At4g21105 – Cytochrome-c oxidase/ electron carrier in Arabidopsis thaliana

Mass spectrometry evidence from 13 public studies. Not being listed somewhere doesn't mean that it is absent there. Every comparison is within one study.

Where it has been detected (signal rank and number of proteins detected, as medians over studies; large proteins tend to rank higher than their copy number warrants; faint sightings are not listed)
root | rank 650 of 7100 (2 studies, 440 to 870)
embryo | rank 430 of 1900 (1 study)
seed | rank 1400 of 7800 (1 study)
whole plant | rank 1600 of 4900 (3 studies, 1100 to 3200)
seedling | rank 1900 of 5300 (4 studies, 1100 to 3400)
mature pollen | rank 1900 of 3700 (1 study)

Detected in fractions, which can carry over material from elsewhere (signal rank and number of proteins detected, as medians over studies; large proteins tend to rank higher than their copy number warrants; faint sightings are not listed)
leaf, thylakoid membranes | rank 490 of 2000 (1 study)

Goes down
carbon starvation vs control with carbon, in Arabidopsis thaliana Col-0 plants: 1.8× (n=4)
nitrogen starvation vs control with nitrogen, in Arabidopsis thaliana Col-0 plants: 2.5× (n=4)
carbon starvation vs control with carbon, in atg5 knockout, in Arabidopsis thaliana plants: 1.8× (n=4)
nitrogen starvation vs control with nitrogen, in atg5 knockout, in Arabidopsis thaliana plants: 2.5× (n=4); this study has 4 more such comparisons